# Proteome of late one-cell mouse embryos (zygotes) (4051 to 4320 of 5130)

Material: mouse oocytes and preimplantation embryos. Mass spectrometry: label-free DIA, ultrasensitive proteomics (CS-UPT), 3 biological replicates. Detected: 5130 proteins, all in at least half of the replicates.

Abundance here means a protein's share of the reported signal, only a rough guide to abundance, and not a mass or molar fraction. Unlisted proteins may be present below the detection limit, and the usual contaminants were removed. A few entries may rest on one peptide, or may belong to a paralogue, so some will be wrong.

Isoaspartyl peptidase/L-asparaginase (Asrgl1): 15 ppm; Polyprenal reductase (Srd5a3): 15 ppm; Nesprin-3 (Syne3): 15 ppm; EH domain-binding protein 1 (Ehbp1): 15 ppm; Protein YIPF5 (Yipf5): 15 ppm; Rho GTPase-activating protein 29 (Arhgap29): 15 ppm; Transmembrane protein 9B (Tmem9b): 15 ppm; Mitochondrial thiamine pyrophosphate carrier (Slc25a19): 15 ppm; Laminin subunit gamma-2 (Lamc2): 15 ppm.
CD82 antigen (Cd82): 15 ppm; Cadherin-3 (Cdh3): 15 ppm; Nuclear ubiquitous casein and cyclin-dependent kinase substrate 1 (Nucks1): 15 ppm; Zyxin (Zyx): 15 ppm; Phenazine biosynthesis-like domain-containing protein 2 (Pbld2): 15 ppm; ARL14 effector protein (Arl14ep): 15 ppm; Protein canopy homolog 3 (Cnpy3): 15 ppm; DEP domain-containing mTOR-interacting protein (Deptor): 15 ppm; D-2-hydroxyglutarate dehydrogenase, mitochondrial (D2hgdh): 15 ppm.
UPF0489 protein C5orf22 homolog (Q8BGC1): 15 ppm; Hamartin (Tsc1): 15 ppm; Regulating synaptic membrane exocytosis protein 3 (Rims3): 15 ppm; Oligosaccharyltransferase complex subunit OSTC (Ostc): 15 ppm; Actin-binding LIM protein 2 (Ablim2): 15 ppm; Hexosaminidase D (Hexd): 15 ppm; DNA damage-binding protein 2 (Ddb2): 15 ppm; Transcobalamin-2 (Tcn2): 15 ppm; Serine/threonine-protein phosphatase CPPED1 (Cpped1): 15 ppm.
Arf-GAP with GTPase, ANK repeat and PH domain-containing protein 3 (Agap3): 15 ppm; Double-stranded RNA-specific adenosine deaminase (Adar): 15 ppm, seen in 2 of 3; Uncharacterized protein C1orf122 homolog (B1ARW8): 15 ppm; Large ribosomal subunit protein uL4m (Mrpl4): 15 ppm; Tetraspanin-14 (Tspan14): 15 ppm; Threonine--tRNA ligase 2, cytoplasmic (Tars3): 14 ppm; Methionine--tRNA ligase, mitochondrial (Mars2): 14 ppm; Glycine cleavage system H protein, mitochondrial (Gcsh): 14 ppm; Coiled-coil domain-containing protein 25 (Ccdc25): 14 ppm.
Acid sphingomyelinase-like phosphodiesterase 3b (Smpdl3b): 14 ppm; Rho guanine nucleotide exchange factor 39 (Arhgef39): 14 ppm; NAD-dependent protein deacetylase sirtuin-1 (Sirt1): 14 ppm; Sister chromatid cohesion protein PDS5 homolog B (Pds5b): 14 ppm; Transmembrane emp24 domain-containing protein 2 (Tmed2): 14 ppm; Tuftelin-interacting protein 11 (Tfip11): 14 ppm; Nuclear receptor 2C2-associated protein (Nr2c2ap): 14 ppm; SPARC-related modular calcium-binding protein 2 (Smoc2): 14 ppm; Integral membrane protein GPR180 (Gpr180): 14 ppm.
Procollagen-lysine,2-oxoglutarate 5-dioxygenase 2 (Plod2): 14 ppm; Diazepam-binding inhibitor-like 5 (Dbil5): 14 ppm; Phosphatidylinositol 4-phosphate 5-kinase type-1 gamma (Pip5k1c): 14 ppm; Prolyl-tRNA synthetase associated domain-containing protein 1 (Prorsd1): 14 ppm; OTU domain-containing protein 3 (Otud3): 14 ppm, seen in 2 of 3; 40-kDa huntingtin-associated protein (F8a1): 14 ppm; Very-long-chain (3R)-3-hydroxyacyl-CoA dehydratase 2 (Hacd2): 14 ppm; 14-3-3 protein sigma (Sfn): 14 ppm; Serine/threonine-protein phosphatase 2A 56 kDa regulatory subunit epsilon isoform (Ppp2r5e): 14 ppm.
U4/U6 small nuclear ribonucleoprotein Prp4 (Prpf4): 14 ppm; Integrator complex subunit 7 (Ints7): 14 ppm; Etoposide-induced protein 2.4 (Ei24): 14 ppm, seen in 2 of 3; Nondiscriminating glutamyl-tRNA synthetase EARS2, mitochondrial (Ears2): 14 ppm; Eukaryotic translation initiation factor 2-alpha kinase 1 (Eif2ak1): 14 ppm; GAS2-like protein 3 (Gas2l3): 14 ppm; Arf-GAP with coiled-coil, ANK repeat and PH domain-containing protein 2 (Acap2): 14 ppm; WD repeat-containing protein 53 (Wdr53): 14 ppm; Nuclear receptor coactivator 3 (Ncoa3): 14 ppm.
Lysine-specific demethylase 4A (Kdm4a): 14 ppm; Ataxin-3 (Atxn3): 14 ppm; Prostamide/prostaglandin F synthase (Prxl2b): 14 ppm; Protein O-mannosyl-transferase TMTC4 (Tmtc4): 14 ppm; Eukaryotic translation initiation factor 1 (Eif1): 14 ppm; Disrupted in schizophrenia 1 homolog (Disc1): 14 ppm; BAG family molecular chaperone regulator 5 (Bag5): 14 ppm; Nuclear envelope pore membrane protein POM 121 (Pom121): 14 ppm; Arf-GAP domain and FG repeat-containing protein 2 (Agfg2): 14 ppm.
Collagen alpha-2(IV) chain (Col4a2): 14 ppm; Monoacylglycerol lipase ABHD6 (Abhd6): 14 ppm; Importin-11 (Ipo11): 14 ppm; DNA topoisomerase 2-binding protein 1 (Topbp1): 14 ppm; DnaJ homolog subfamily C member 15 (Dnajc15): 14 ppm; Dr1-associated corepressor (Drap1): 14 ppm, seen in 2 of 3; Casein kinase I isoform gamma-1 (Csnk1g1): 14 ppm; MIT domain-containing protein 1 (Mitd1): 14 ppm; Vacuole membrane protein 1 (Vmp1): 14 ppm, seen in 2 of 3.
Kelch-like protein 9 (Klhl9): 14 ppm; F-box/SPRY domain-containing protein 1 (Fbxo45): 14 ppm, seen in 2 of 3; Signal transducing adapter molecule 2 (Stam2): 14 ppm; LIM and SH3 domain protein 1 (Lasp1): 14 ppm; Lysine-specific demethylase 3B (Kdm3b): 14 ppm, seen in 2 of 3; Bifunctional polynucleotide phosphatase/kinase (Pnkp): 14 ppm; Myristoylated alanine-rich C-kinase substrate (Marcks): 14 ppm, seen in 2 of 3; Condensin complex subunit 1 (Ncapd2): 14 ppm; FAD-dependent oxidoreductase domain-containing protein 2 (Foxred2): 14 ppm.
Rap guanine nucleotide exchange factor 5 (Rapgef5): 14 ppm; DNA repair protein SWI5 homolog (Swi5): 14 ppm; 12S rRNA N(4)-cytidine methyltransferase METTL15 (Mettl15): 14 ppm; Succinate dehydrogenase cytochrome b560 subunit, mitochondrial (Sdhc): 14 ppm; PIN2/TERF1-interacting telomerase inhibitor 1 (Pinx1): 14 ppm; PDZ and LIM domain protein 2 (Pdlim2): 14 ppm; Death-inducer obliterator 1 (Dido1): 14 ppm; Major facilitator superfamily domain-containing protein 10 (Mfsd10): 14 ppm; Vimentin (Vim): 14 ppm.
DNA-dependent protein kinase catalytic subunit (Prkdc): 14 ppm; Suppressor of fused homolog (Sufu): 14 ppm; Golgin subfamily A member 3 (Golga3): 14 ppm; Metal transporter CNNM4 (Cnnm4): 14 ppm; Protein arginine N-methyltransferase 3 (Prmt3): 14 ppm; Nuclear envelope integral membrane protein 1 (Nemp1): 13 ppm, seen in 2 of 3; Anion exchange protein 2 (Slc4a2): 13 ppm, seen in 2 of 3; E3 ubiquitin-protein ligase BRE1A (Rnf20): 13 ppm; Kinesin-like protein KIFC3 (Kifc3): 13 ppm.
Epsin-2 (Epn2): 13 ppm; Vesicle transport protein SFT2B (Sft2d2): 13 ppm; Ubiquitin carboxyl-terminal hydrolase 33 (Usp33): 13 ppm; NF-kappa-B inhibitor-interacting Ras-like protein 1 (Nkiras1): 13 ppm; Cytoskeleton-associated protein 4 (Ckap4): 13 ppm; DNA-directed RNA polymerases I, II, and III subunit RPABC3 (Polr2h): 13 ppm; Large ribosomal subunit protein mL54 (Mrpl54): 13 ppm, seen in 2 of 3; Inositol 1,4,5-trisphosphate-gated calcium channel ITPR2 (Itpr2): 13 ppm; F-box only protein 3 (Fbxo3): 13 ppm.
Telomerase protein component 1 (Tep1): 13 ppm; Zinc finger protein ubi-d4 (Dpf2): 13 ppm, seen in 2 of 3; F-box only protein 28 (Fbxo28): 13 ppm; C2 domain-containing protein 3 (C2cd3): 13 ppm; F-box/LRR-repeat protein 20 (Fbxl20): 13 ppm; Tight junction protein 2 (Tjp2): 13 ppm; Charged multivesicular body protein 6 (Chmp6): 13 ppm; Hepatoma-derived growth factor (Hdgf): 13 ppm; N-alpha-acetyltransferase 40 (Naa40): 13 ppm.
Annexin A4 (Anxa4): 13 ppm; Small ribosomal subunit protein uS3m (Mrps24): 13 ppm; Protein phosphatase 3 catalytic subunit alpha (Ppp3ca): 13 ppm; LIM domain kinase 1 (Limk1): 13 ppm; Nocturnin (Noct): 13 ppm; Translocating chain-associated membrane protein 1 (Tram1): 13 ppm, seen in 2 of 3; NHP2-like protein 1 (Snu13): 13 ppm; Pescadillo homolog (Pes1): 13 ppm, seen in 2 of 3; Luc7-like protein 3 (Luc7l3): 13 ppm.
Chromatin assembly factor 1 subunit A (Chaf1a): 13 ppm; Actin-binding protein IPP (Ipp): 13 ppm; Sentrin-specific protease 3 (Senp3): 13 ppm; Polycomb group protein ASXL1 (Asxl1): 13 ppm; DnaJ homolog subfamily C member 10 (Dnajc10): 13 ppm; Transportin-3 (Tnpo3): 13 ppm; Palmitoyltransferase ZDHHC13 (Zdhhc13): 13 ppm; Ubiquinol-cytochrome c reductase complex assembly factor 1 (Uqcc1): 13 ppm; Microtubule-associated protein 1S (Map1s): 13 ppm.
Pleiotropic regulator 1 (Plrg1): 13 ppm; Gelsolin (Gsn): 13 ppm; Fascin (Fscn1): 13 ppm, seen in 2 of 3; Lipase maturation factor 1 (Lmf1): 13 ppm; Protein jagunal homolog 1 (Jagn1): 13 ppm; Serine/threonine-protein kinase RIO1 (Riok1): 13 ppm; Hydroxylysine kinase (Hykk): 13 ppm; Bromodomain-containing protein 8 (Brd8): 13 ppm; BTB/POZ domain-containing protein 9 (Btbd9): 13 ppm.
Protein phosphatase inhibitor 2 (Ppp1r2): 13 ppm; Ubiquitin-fold modifier 1 (Ufm1): 13 ppm; Gasdermin-A (Gsdma): 13 ppm; Small ribosomal subunit protein mS22 (Mrps22): 13 ppm; Galectin-3 (Lgals3): 13 ppm; Probable ATP-dependent RNA helicase DDX41 (Ddx41): 13 ppm; Suppressor of SWI4 1 homolog (Ppan): 13 ppm; Activating signal cointegrator 1 complex subunit 3 (Ascc3): 13 ppm; Cytokine receptor-like factor 3 (Crlf3): 13 ppm.
Plakophilin-4 (Pkp4): 13 ppm; Galectin-related protein (Lgalsl): 13 ppm; RUS family member 1 (Rusf1): 13 ppm; Actin-related protein 10 (Actr10): 13 ppm; DNA polymerase epsilon subunit 2 (Pole2): 13 ppm; Cytoplasmic dynein 1 light intermediate chain 2 (Dync1li2): 13 ppm; U3 small nucleolar RNA-associated protein 14 homolog A (Utp14a): 13 ppm, seen in 2 of 3; Protein FRG1 (Frg1): 13 ppm; SWI/SNF complex subunit SMARCC2 (Smarcc2): 13 ppm.
Rho GTPase-activating protein 21 (Arhgap21): 13 ppm; Protein diaphanous homolog 3 (Diaph3): 13 ppm; Kinesin-like protein KIF22 (Kif22): 13 ppm; Phosphatidylinositol 4,5-bisphosphate 3-kinase catalytic subunit beta isoform (Pik3cb): 13 ppm; tRNA pseudouridine synthase-like 1 (Pusl1): 13 ppm; Exocyst complex component 6B (Exoc6b): 13 ppm; Anaphase-promoting complex subunit 4 (Anapc4): 13 ppm; E3 ubiquitin/ISG15 ligase TRIM25 (Trim25): 13 ppm; Ribosome production factor 1 (Rpf1): 13 ppm.
CDGSH iron-sulfur domain-containing protein 2 (Cisd2): 13 ppm; Mitochondrial carrier homolog 2 (Mtch2): 13 ppm, seen in 2 of 3; Kinesin-like protein KIF16B (Kif16b): 13 ppm; 5'-nucleotidase domain-containing protein 1 (Nt5dc1): 13 ppm; Claudin-4 (Cldn4): 12 ppm; Protein BRICK1 (Brk1): 12 ppm; Protein EOLA1 (Eola1): 12 ppm, seen in 2 of 3; Sigma intracellular receptor 2 (Tmem97): 12 ppm, seen in 2 of 3; Zinc finger protein 592 (Znf592): 12 ppm.
Large ribosomal subunit protein mL63 (Mrpl57): 12 ppm; Lanosterol synthase (Lss): 12 ppm; Pyridoxal phosphate homeostasis protein (Plpbp): 12 ppm; Rab11 family-interacting protein 1 (Rab11fip1): 12 ppm; La-related protein 7 (Larp7): 12 ppm; Secernin-3 (Scrn3): 12 ppm; Zinc finger SWIM domain-containing protein 1 (Zswim1): 12 ppm; cAMP-dependent protein kinase type II-beta regulatory subunit (Prkar2b): 12 ppm; Integrator complex subunit 3 (Ints3): 12 ppm.
Ran-binding protein 17 (Ranbp17): 12 ppm; SHC-transforming protein 1 (Shc1): 12 ppm; DNA topoisomerase 3-alpha (Top3a): 12 ppm; Nuclear valosin-containing protein-like (Nvl): 12 ppm; Small ribosomal subunit protein mS31 (Mrps31): 12 ppm, seen in 2 of 3; Rab5 GDP/GTP exchange factor (Rabgef1): 12 ppm; Solute carrier family 35 member F2 (Slc35f2): 12 ppm; Transformer-2 protein homolog alpha (Tra2a): 12 ppm; Actin-related protein 8 (Actr8): 12 ppm.
Probable ATP-dependent RNA helicase DDX20 (Ddx20): 12 ppm; Biogenesis of lysosome-related organelles complex 1 subunit 1 (Bloc1s1): 12 ppm; Autophagy-related protein 13 (Atg13): 12 ppm; Oocyte-secreted protein 2 (Oosp2): 12 ppm; PWWP domain-containing DNA repair factor 3A (Pwwp3a): 12 ppm; Epsin-1 (Epn1): 12 ppm; Leucine-rich repeat-containing protein 17 (Lrrc17): 12 ppm; C2 domain-containing protein 2 (C2cd2): 12 ppm; SID1 transmembrane family member 2 (Sidt2): 12 ppm, seen in 2 of 3.
Endoplasmic reticulum-Golgi intermediate compartment protein 1 (Ergic1): 12 ppm; Forkhead box protein J3 (Foxj3): 12 ppm, seen in 2 of 3; Mediator of RNA polymerase II transcription subunit 23 (Med23): 12 ppm, seen in 2 of 3; Rab-3A-interacting protein (Rab3ip): 12 ppm; Regulation of nuclear pre-mRNA domain-containing protein 1B (Rprd1b): 12 ppm; Diphosphoinositol polyphosphate phosphohydrolase 1 (Nudt3): 12 ppm; Nucleoporin NUP188 (Nup188): 12 ppm; Craniofacial development protein 1 (Cfdp1): 12 ppm; Splicing factor, suppressor of white-apricot homolog (Sfswap): 12 ppm.
Vacuolar protein sorting-associated protein 37C (Vps37c): 12 ppm; Unconventional myosin-XIX (Myo19): 12 ppm; Outer dense fiber protein 1 (Odf1): 12 ppm; Receptor-type tyrosine-protein phosphatase alpha (Ptpra): 12 ppm; Acyl-CoA-binding domain-containing protein 6 (Acbd6): 12 ppm; mRNA (2'-O-methyladenosine-N(6)-)-methyltransferase (Pcif1): 12 ppm; Alpha-endosulfine (Ensa): 12 ppm, seen in 2 of 3; RNA polymerase-associated protein CTR9 homolog (Ctr9): 12 ppm; Transmembrane protein 131 (Tmem131): 12 ppm.
Cation-dependent mannose-6-phosphate receptor (M6pr): 12 ppm; Proteasome assembly chaperone 3 (Psmg3): 12 ppm; Ras-related protein Ral-B (Ralb): 12 ppm; High affinity cationic amino acid transporter 1 (Slc7a1): 12 ppm; Small ribosomal subunit protein mS29 (Dap3): 12 ppm; Rho guanine nucleotide exchange factor 1 (Arhgef1): 12 ppm; Endosomal/lysosomal proton channel TMEM175 (Tmem175): 12 ppm; Sequestosome-1 (Sqstm1): 12 ppm; Cytochrome c oxidase copper chaperone (Cox17): 12 ppm.
Protein FAM98B (Fam98b): 12 ppm; Alsin (Als2): 12 ppm; Protein ARK2N (Ark2n): 12 ppm; Small integral membrane protein 1 (Smim1): 12 ppm; Ribosome biogenesis protein BRX1 homolog (Brix1): 12 ppm; Rho guanine nucleotide exchange factor 10-like protein (Arhgef10l): 12 ppm; Protein TASOR 2 (Tasor2): 12 ppm; DNA methyltransferase 1-associated protein 1 (Dmap1): 12 ppm; Uncharacterized protein KIAA1143 homolog (Q8K039): 12 ppm.
Structural maintenance of chromosomes protein 3 (Smc3): 12 ppm; DNA-directed RNA polymerase II subunit RPB9 (Polr2i): 12 ppm; Proteasome assembly chaperone 4 (Psmg4): 12 ppm; HEAT repeat-containing protein 3 (Heatr3): 12 ppm; Nuclear transcription factor Y subunit gamma (Nfyc): 12 ppm; General transcription and DNA repair factor IIH helicase/translocase subunit XPB (Ercc3): 12 ppm; Sodium/potassium-transporting ATPase subunit beta-1 (Atp1b1): 12 ppm; 45 kDa calcium-binding protein (Sdf4): 12 ppm; Xaa-Pro aminopeptidase 1 (Xpnpep1): 12 ppm.
Actin-histidine N-methyltransferase (Setd3): 12 ppm; NADH-ubiquinone oxidoreductase chain 1 (Mtnd1): 12 ppm; Cytoplasmic polyadenylation element-binding protein 2 (Cpeb2): 11 ppm; Ribosomal RNA-processing protein 8 (Rrp8): 11 ppm, seen in 2 of 3; Large ribosomal subunit protein bL17m (Mrpl17): 11 ppm; Muskelin (Mkln1): 11 ppm; Nibrin (Nbn): 11 ppm; Y+L amino acid transporter 2 (Slc7a6): 11 ppm; Tyrosine-protein kinase Fyn (Fyn): 11 ppm.